== FN1, Fibronectin, Sus scrofa ==

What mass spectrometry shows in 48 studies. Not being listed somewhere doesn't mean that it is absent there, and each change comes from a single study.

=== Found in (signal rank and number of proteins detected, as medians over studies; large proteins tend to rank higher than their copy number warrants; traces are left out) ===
* glomerulus; #9 of 1400 (1 study)
* granulosa cells; #21 of 3700 (2 studies, 5 to 37)
* lung lower lobe; #36 of 3200 (1 study)
* lung upper lobe; #38 of 2900 (1 study)
* artery; #56 of 2100 (1 study)
* cerebrospinal fluid; #34 of 740 (1 study)
* blood plasma; #41 of 1000 (1 study)
* sperm; #50 of 1500 (2 studies, 10 to 91)
* endometrium; #110 of 5100 (1 study)
* anterior pituitary cells; #120 of 6400 (1 study)
* articular cartilage; #36 of 520 (1 study)
* blood serum; #35 of 320 (1 study)
* breast; #100 of 2200 (1 study)
* lung; #160 of 4200 (2 studies, 100 to 220)
* IPEC-J2 cells; #130 of 2000 (1 study)
* lung; #200 of 2800 (2 studies, 130 to 280)
* liver; #270 of 3700 (2 studies, 200 to 340)
* sperm; #210 of 1700 (1 study)
* IPEC-J2 cells (Sus scrofa with Salmonella enterica); #280 of 2100 (1 study)
* kidney; #370 of 3300 (1 study)
* ileal contents; #120 of 270 (1 study)
* heart; #280 of 1400 (1 study)
* stomach fundus; #380 of 2400 (1 study)
* heart left ventricle; #470 of 2400 (2 studies, 280 to 660)
* right ventricle; #680 of 5000 (1 study)
* longissimus dorsi muscle; #690 of 5100 (1 study)
* left ventricle; #710 of 5000 (1 study)
* cecum; #650 of 3500 (1 study)
* skeletal muscle; #480 of 1900 (2 studies, 260 to 700)
* right atrium; #800 of 5200 (1 study)
* left atrium; #860 of 5200 (1 study)
* stomach pylorus; #680 of 3000 (1 study)
* ileum; #750 of 3300 (1 study)
* heart; #640 of 2400 (1 study)
* duodenum; #860 of 3500 (1 study)
* pancreas; #1300 of 6500 (2 studies, 1200 to 1300)
* proximal colon; #990 of 3500 (1 study)
* jejunum; #1200 of 3500 (1 study)
* distal colon; #1200 of 3200 (1 study)
* fermented sausage (Sus scrofa with Lactococcus lactis); #940 of 1900 (1 study)
* pituitary gland; #2100 of 6400 (1 study)
* pancreatic ductal organoids; #3600 of 8300 (1 study)
* caudate nucleus; #3500 of 5100 (1 study)

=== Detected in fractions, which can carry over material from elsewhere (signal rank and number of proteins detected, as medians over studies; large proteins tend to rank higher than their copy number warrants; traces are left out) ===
* seminal plasma, extracellular vesicles; #5 of 1500 (4 studies, 2 to 12)
* artery, decellularized extracellular matrix; #29 of 2400 (1 study)
* heart, extracellular matrix; #14 of 530 (1 study)
* breast, decellularized extracellular matrix; #27 of 1300 (1 study)
* blood serum, depleted of abundant proteins; #17 of 390 (1 study)
* adrenal cortex, extracellular matrix; #10 of 66 (1 study)
* blood plasma, depleted of abundant proteins; #34 of 620 (2 studies, 21 to 46)
* small intestine, decellularized extracellular matrix; #66 of 320 (1 study)
* small intestine, extracellular matrix; #110 of 700 (1 study)
* stomach, decellularized extracellular matrix; #82 of 310 (1 study)
* liver, microsomes; #220 of 1600 (1 study)

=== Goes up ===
* backfat of Ningxiang barrow pigs | 360 days vs 60 days of age | 1.3× (n=3)
* skeletal muscle (tibialis cranialis) of 3.5-month-old pigs | Duchenne muscular dystrophy model (DMD exon 52 deletion) vs wild type | 3.4× (n=3)